== Arabidopsis thaliana At5g45950 (GDSL esterase/lipase At5g45950) ==

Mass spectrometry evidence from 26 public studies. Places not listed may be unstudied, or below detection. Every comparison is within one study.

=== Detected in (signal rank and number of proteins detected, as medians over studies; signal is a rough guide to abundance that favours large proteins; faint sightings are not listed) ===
leaf epidermis — rank 790 of 3700 (1 study)
leaf epidermis (Arabidopsis thaliana with Fusarium graminearum) — rank 1400 of 3600 (1 study)
shoot — rank 1600 of 4400 (3 studies, 1400 to 1700)
rosette — rank 1700 of 3800 (3 studies, 1500 to 2500)
whole plant — rank 2500 of 7300 (2 studies, 2100 to 2800)
leaf — rank 1600 of 3100 (5 studies, 120 to 1900)
seedling — rank 2100 of 4800 (10 studies, middle half 1800 to 2700)

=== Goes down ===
seedlings of Arabidopsis thaliana Col-0 | gun1-101 clpc1 double mutant (20 days) vs wild type (11 days) | 1.9-fold (n=3)
seedlings of Arabidopsis thaliana Col-0 | 150 mM NaCl for 2 days vs untreated, in Col-0 | 2.6-fold (n=3)
15-day-old Arabidopsis thaliana Col-0 seedlings grown on MS agar with 1% sucrose | cycloheximide (24 h) vs no cycloheximide (24 h), wild type | 2.3-fold (n=5)
Arabidopsis thaliana Col-0 plants | carbon starvation vs control with carbon | 2.5-fold (n=4)
Arabidopsis thaliana plants | carbon starvation vs control with carbon, in atg5 knockout | 2.9-fold (n=4)
Arabidopsis thaliana plants | carbon starvation vs control with carbon, in atg7 knockout | 3.2-fold (n=4)

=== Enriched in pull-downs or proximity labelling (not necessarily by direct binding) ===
anti-GFP pull-downs from 7-day-old Arabidopsis thaliana seedlings expressing AP-3β-GFP vs anti-GFP pull-downs from 7-day-old Arabidopsis thaliana seedlings expressing GFP | AP-3β-GFP pull-down vs GFP alone | quantified only in AP-3β-GFP (n=2)
streptavidin pull-downs from 7-day-old Arabidopsis thaliana seedlings expressing TurboID-Venus-ROP6 vs streptavidin pull-downs from 7-day-old Arabidopsis thaliana seedlings expressing TurboID-YFP | TurboID-ROP6 pull-down vs TurboID-YFP alone, both mock-treated | quantified only in ROP6 mock (n=3)